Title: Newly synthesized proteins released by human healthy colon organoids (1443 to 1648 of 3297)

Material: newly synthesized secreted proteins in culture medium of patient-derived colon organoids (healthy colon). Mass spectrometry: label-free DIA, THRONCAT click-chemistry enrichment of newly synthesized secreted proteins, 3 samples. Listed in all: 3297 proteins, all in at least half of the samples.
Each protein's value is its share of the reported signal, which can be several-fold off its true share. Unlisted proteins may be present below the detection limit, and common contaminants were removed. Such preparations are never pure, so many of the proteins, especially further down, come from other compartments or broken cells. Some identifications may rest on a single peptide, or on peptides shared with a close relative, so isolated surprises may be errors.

gene	name	amount (ppm)
SEC13	Protein SEC13 homolog	36
TAX1BP3	Tax1-binding protein 3	36
TMEM167A	Protein kish-A	36
MYG1	MYG1 exonuclease	36
TTC38	Tetratricopeptide repeat protein 38	36
TUFM	Elongation factor Tu, mitochondrial	36
EML4	Echinoderm microtubule-associated protein-like 4	36
TRIM28	Transcription intermediary factor 1-beta	36
COL3A1	Collagen alpha-1(III) chain	36
VDAC3	Non-selective voltage-gated ion channel VDAC3	36
SRSF9	Serine/arginine-rich splicing factor 9	36
REN	Renin	36
IGF1	Insulin-like growth factor 1	36
PLBD2	Putative phospholipase B-like 2	35
KARS1	Lysine--tRNA ligase	35
CLTA	Clathrin light chain A	35
TMEM43	Transmembrane protein 43	35
HADHB	Trifunctional enzyme subunit beta, mitochondrial	35
GALNT7	N-acetylgalactosaminyltransferase 7	35
TFPI	Tissue factor pathway inhibitor	35
IGFBP7	Insulin-like growth factor-binding protein 7	35
WDR77	Methylosome protein WDR77	35
MAPRE1.1		35
SLC12A2	Solute carrier family 12 member 2	35
MSN	Moesin	35
OXSR1	Serine/threonine-protein kinase OSR1	35
KPNA2	Importin subunit alpha-1	35
CLN5	Bis(monoacylglycero)phosphate synthase CLN5	35
SPINK1	Serine protease inhibitor Kazal-type 1	35
LSM8	U6 snRNA-associated Sm-like protein LSm8	35
TPR	Nucleoprotein TPR	35
ACVR1B	Activin receptor type-1B	35
MVP	Major vault protein	34
CD14	Monocyte differentiation antigen CD14	34
DNASE1	Deoxyribonuclease-1	34
ARFIP1	Arfaptin-1	34
CAB39	Calcium-binding protein 39	34
ACTR3	Actin-related protein 3	34
TARS1	Threonine--tRNA ligase 1, cytoplasmic	34
NENF	Neudesin	34
ENOPH1	Enolase-phosphatase E1	34
TREX2	Three prime repair exonuclease 2	34
CUL1	Cullin-1	34
SLC25A3	Solute carrier family 25 member 3	34
LUM	Lumican	34
GFUS	GDP-L-fucose synthase	34
DNASE1L2	Deoxyribonuclease-1-like 2	34
HNRNPL	Heterogeneous nuclear ribonucleoprotein L	34
TIGAR	Fructose-2,6-bisphosphatase TIGAR	34
LMNB2	Lamin-B2	34
ATXN2L	Ataxin-2-like protein	33
RPL8	Large ribosomal subunit protein uL2	33
EIF3D	Eukaryotic translation initiation factor 3 subunit D	33
YARS1	Tyrosine--tRNA ligase, cytoplasmic	33
RTN4R	Reticulon-4 receptor	33
GNPNAT1	Glucosamine 6-phosphate N-acetyltransferase	33
ASL	Argininosuccinate lyase	33
EPRS1	Bifunctional glutamate/proline--tRNA ligase	33
DECR1	2,4-dienoyl-CoA reductase [(3E)-enoyl-CoA-producing], mitochondrial	33
ULBP3	UL16-binding protein 3	33
FURIN	Furin	33
NDUFV2	NADH dehydrogenase [ubiquinone] flavoprotein 2, mitochondrial	33
PTPRU	Receptor-type tyrosine-protein phosphatase U	33
UBE2M	NEDD8-conjugating enzyme Ubc12	33
PRB3.1		33
GMDS	GDP-mannose 4,6 dehydratase	33
MBNL1	Muscleblind-like protein 1	33
AP2A1	AP-2 complex subunit alpha-1	33
TPPP3	Tubulin polymerization-promoting protein family member 3	33
PABPC1.4		32
NDRG2	Protein NDRG2	32
SMNDC1	Survival of motor neuron-related-splicing factor 30	32
EML2	Echinoderm microtubule-associated protein-like 2	32
RAB2A	Ras-related protein Rab-2A	32
CHMP5	Charged multivesicular body protein 5	32
LMAN1	Protein ERGIC-53	32
SECTM1	Secreted and transmembrane protein 1	32
PPP1CA	Serine/threonine-protein phosphatase PP1-alpha catalytic subunit	32
TIAL1	Nucleolysin TIAR	32
AFDN	Afadin	32
CST1.2		32
TBCB	Tubulin-folding cofactor B	32
TRIM25	E3 ubiquitin/ISG15 ligase TRIM25	32
LRRC15	Leucine-rich repeat-containing protein 15	32
DGCR2	Integral membrane protein DGCR2/IDD	32
PFN2	Profilin-2	32
GPI.1		32
UQCRC1	Cytochrome b-c1 complex subunit 1, mitochondrial	32
MXRA5	Matrix-remodeling-associated protein 5	32
MARCKS	Myristoylated alanine-rich C-kinase substrate	31
ALDH3A2	Aldehyde dehydrogenase family 3 member A2	31
CAMK2D	Calcium/calmodulin-dependent protein kinase type II subunit delta	31
ATP5PO	ATP synthase peripheral stalk subunit OSCP, mitochondrial	31
IST1	IST1 homolog	31
CCT7	T-complex protein 1 subunit eta	31
NAGA	Alpha-N-acetylgalactosaminidase	31
ACAA1	3-ketoacyl-CoA thiolase, peroxisomal	31
MVD	Diphosphomevalonate decarboxylase	31
ATP5PF	ATP synthase peripheral stalk subunit F6, mitochondrial	31
GLA	Alpha-galactosidase A	31
AHCYL1.1		31
CAPN2	Calpain-2 catalytic subunit	31
VAPA	Vesicle-associated membrane protein-associated protein A	31
PSMD8	26S proteasome non-ATPase regulatory subunit 8	31
ACE	Angiotensin-converting enzyme	31
AP1B1.1		31
PSMC3	26S proteasome regulatory subunit 6A	31
ATP1B1	Sodium/potassium-transporting ATPase subunit beta-1	31
BAIAP2L1	BAR/IMD domain-containing adapter protein 2-like 1	31
XPO1	Exportin-1	31
RPL7	Large ribosomal subunit protein uL30	31
COMP	Cartilage oligomeric matrix protein	31
EIF4E	Eukaryotic translation initiation factor 4E	31
ERVMER34-1	Endogenous retroviral envelope protein HEMO	31
PRPF8	Pre-mRNA-processing-splicing factor 8	30
SNX12	Sorting nexin-12	30
PPAT	Amidophosphoribosyltransferase	30
PFDN6	Prefoldin subunit 6	30
SEPTIN9	Septin-9	30
ITFG1	T-cell immunomodulatory protein	30
RRBP1	Ribosome-binding protein 1	30
COPG1	Coatomer subunit gamma-1	30
LY6D	Lymphocyte antigen 6D	30
ARF4	ADP-ribosylation factor 4	30
GMPS	GMP synthase [glutamine-hydrolyzing]	30
ALDH1A3	Retinaldehyde dehydrogenase 3	30
CES2	Cocaine esterase	30
RPS25	Small ribosomal subunit protein eS25	30
GCLC	Glutamate--cysteine ligase catalytic subunit	30
RPE.1		30
SERPINB6.1		30
LMNA.1		30
EIF3C	Eukaryotic translation initiation factor 3 subunit C	30
SARS1	Serine--tRNA ligase, cytoplasmic	30
HMBS	Porphobilinogen deaminase	29
UBQLN1.2		29
MYH11	Myosin-11	29
SERPINA4	Kallistatin	29
CLNS1A	Methylosome subunit pICln	29
VASN	Vasorin	29
MATR3	Matrin-3	29
GGT6	Glutathione hydrolase 6	29
PTGFRN	Prostaglandin F2 receptor negative regulator	29
DYNLRB1	Dynein light chain roadblock-type 1	29
SBDS	Ribosome maturation protein SBDS	29
ALKAL1	ALK and LTK ligand 1	29
PURA	Transcriptional activator protein Pur-alpha	29
ROCK2	Rho-associated protein kinase 2	28
GSPT1	Eukaryotic peptide chain release factor GTP-binding subunit ERF3A	28
CAPNS2	Calpain small subunit 2	28
SSR4	Translocon-associated protein subunit delta	28
SRSF7	Serine/arginine-rich splicing factor 7	28
CARM1	Histone-arginine methyltransferase CARM1	28
GPX2	Glutathione peroxidase 2	28
AGFG1	Arf-GAP domain and FG repeat-containing protein 1	28
SRP14	Signal recognition particle 14 kDa protein	28
RPS26.1		28
GALC	Galactocerebrosidase	28
TXNRD1.1		28
VPS26A	Vacuolar protein sorting-associated protein 26A	28
B3GAT3	Galactosylgalactosylxylosylprotein 3-beta-glucuronosyltransferase 3	28
OTC	Ornithine transcarbamylase, mitochondrial	28
RPS14	Small ribosomal subunit protein uS11	28
FABP6	Gastrotropin	28
ASNS	Asparagine synthetase [glutamine-hydrolyzing]	28
PTER	N-acetyltaurine hydrolase	28
PPT1	Palmitoyl-protein thioesterase 1	28
IPO7	Importin-7	28
PPME1	Protein phosphatase methylesterase 1	28
GABARAP.1		27
ARHGAP1	Rho GTPase-activating protein 1	27
PCSK6	Proprotein convertase subtilisin/kexin type 6	27
NMT1	Glycylpeptide N-tetradecanoyltransferase 1	27
ERLIN1.1		27
ARPC1B	Actin-related protein 2/3 complex subunit 1B	27
RAB10	Ras-related protein Rab-10	27
CCDC124	Coiled-coil domain-containing protein 124	27
PSMD9	26S proteasome non-ATPase regulatory subunit 9	27
UGDH	UDP-glucose 6-dehydrogenase	27
CAPNS1.1		27
ATP6V1B1	V-type proton ATPase subunit B, kidney isoform	27
AIP	AH receptor-interacting protein	27
TLN1.1		27
CALD1	Caldesmon	27
SOD2	Superoxide dismutase [Mn], mitochondrial	27
TNKS1BP1	182 kDa tankyrase-1-binding protein	27
COPZ1	Coatomer subunit zeta-1	27
COPE	Coatomer subunit epsilon	27
SERPINB9	Serpin B9	27
HMGB3	High mobility group protein B3	27
DCBLD1	Discoidin, CUB and LCCL domain-containing protein 1	27
PPP3CA.1		27
GLG1	Golgi apparatus protein 1	27
ACP6	Lysophosphatidic acid phosphatase type 6	27
TARDBP	TAR DNA-binding protein 43	26
SEMA4C	Semaphorin-4C	26
HUWE1	E3 ubiquitin-protein ligase HUWE1	26
ACSL1	Long-chain-fatty-acid--CoA ligase 1	26
BAG3	BAG family molecular chaperone regulator 3	26
SEC11A	Signal peptidase complex catalytic subunit SEC11A	26
TUBB2A.2		26
AGR3	Anterior gradient protein 3	26
CCDC126	Coiled-coil domain-containing protein 126	26
SH3KBP1	SH3 domain-containing kinase-binding protein 1	26
SH3GL1	Endophilin-A2	26
PCBP1.1		26